Arabidopsis thaliana JAR1 Jasmonoyl--L-amino acid synthetase JAR1

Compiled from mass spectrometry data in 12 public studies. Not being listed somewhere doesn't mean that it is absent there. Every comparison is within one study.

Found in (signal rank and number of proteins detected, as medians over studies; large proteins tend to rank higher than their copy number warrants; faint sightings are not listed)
  cell suspension culture [#2200 of 4800 (1 study)]
  root [#2700 of 6200 (4 studies, 2000 to 4700)]
  seedling [#3000 of 5400 (4 studies, 2700 to 3800)]

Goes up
  nitrogen starvation vs control with nitrogen — Arabidopsis thaliana Col-0 plants — 1.9× (n=4)
  nitrogen starvation vs control with nitrogen, in atg5 knockout — Arabidopsis thaliana plants — 1.8× (n=4)
  nitrogen starvation vs control with nitrogen, in atg7 knockout — Arabidopsis thaliana plants — 1.7× (n=4)

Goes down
  Cvi-0 vs Col-0, imbibed seeds, monosomal fraction — seeds of Arabidopsis thaliana accession Cvi-0 vs seeds of Arabidopsis thaliana accession Col-0 — 9.1× (n=3)
  Cvi-0 vs Col-0, imbibed seeds, polysomal fraction — seeds of Arabidopsis thaliana accession Cvi-0 vs seeds of Arabidopsis thaliana accession Col-0 — 8.4× (n=3)
  72 h white light vs 0 h (etiolated) — whole seedlings of Arabidopsis thaliana Col-0 grown 3 days in the dark — 2.4× (n=3)
  150 mM NaCl for 2 days vs untreated, in Col-0 — seedlings of Arabidopsis thaliana Col-0 — 1.9× (n=3)